## NADK2, NAD kinase 2, mitochondrial, Gallus gallus

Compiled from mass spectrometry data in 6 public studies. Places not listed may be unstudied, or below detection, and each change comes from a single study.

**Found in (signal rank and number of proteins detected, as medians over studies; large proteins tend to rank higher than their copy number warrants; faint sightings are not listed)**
* liver: no. 520 of 5300 (1 study)
* DT40 cells: no. 2200 of 5100 (2 studies, 2000 to 2300)
* midbrain: no. 2500 of 5800 (1 study)
* brain: no. 4000 of 6300 (1 study)

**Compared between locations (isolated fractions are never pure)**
* migrasomes (trypsin) vs cell body — Gallus gallus embryo cells — 1.8× higher (n=2)